Hex2Cer 18:1;O2/14:0

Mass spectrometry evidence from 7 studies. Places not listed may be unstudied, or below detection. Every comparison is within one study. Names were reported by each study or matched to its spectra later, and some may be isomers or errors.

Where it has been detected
- Th17 cells (Homo sapiens): 2 studies
- blood plasma (Homo sapiens): 2 studies
- melanoma xenograft tumor (Homo sapiens with Mus musculus): 1 study
- feces (Homo sapiens): 1 study
- MIA PaCa-2 cells (Homo sapiens): 1 study